TFB2M, rRNA adenine N(6)-methyltransferase, Chlorocebus sabaeus

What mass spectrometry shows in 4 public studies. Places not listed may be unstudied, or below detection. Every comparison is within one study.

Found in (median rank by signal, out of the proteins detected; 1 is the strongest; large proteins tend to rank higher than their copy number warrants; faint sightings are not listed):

Vero E6 cells  no. 2300 of 5100 (2 studies, 1000 to 3700)
COS-7 cells  no. 4600 of 7900 (1 study)

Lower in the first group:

SARS-CoV-2 infection (24 h) vs mock — Vero E6 African green monkey kidney cells — 1.7-fold (n=3)

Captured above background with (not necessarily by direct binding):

GFP-Rac1 Q61L pull-down vs GFP alone — anti-GFP pull-downs from transfected COS7 cells — quantified only in Rac1 Q61L (n=3)
GFP-Rac1 P29S/Q61L pull-down vs GFP alone — anti-GFP pull-downs from transfected COS7 cells — quantified only in Rac1 P29S/Q61L (n=3)